== Sus scrofa APOBR, Apolipoprotein B receptor [A0A287AGN1] ==

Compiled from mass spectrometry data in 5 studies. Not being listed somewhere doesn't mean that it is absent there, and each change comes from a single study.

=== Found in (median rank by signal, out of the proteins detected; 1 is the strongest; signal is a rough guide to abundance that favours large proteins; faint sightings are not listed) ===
- airway leukocytes; rank 770 of 2400 (1 study)
- lung; rank 2200 of 4600 (1 study)
- peripheral blood mononuclear cells; rank 1800 of 2800 (1 study)
- lung; rank 3200 of 6100 (1 study)
- endometrium; rank 3400 of 5100 (1 study)